# NUP93 Nuclear pore complex protein Nup93, Canis lupus

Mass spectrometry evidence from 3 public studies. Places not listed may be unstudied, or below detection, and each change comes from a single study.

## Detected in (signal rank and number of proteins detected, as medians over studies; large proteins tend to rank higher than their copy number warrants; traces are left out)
MDCK cells (Canis lupus familiaris with Influenza A virus): rank 690 of 1300 (1 study)
mammary tumor: rank 890 of 2000 (1 study)
SI-6 cells (Canis lupus familiaris with Influenza A virus): rank 730 of 1300 (1 study)
endothelial colony-forming cells: rank 1700 of 7200 (1 study)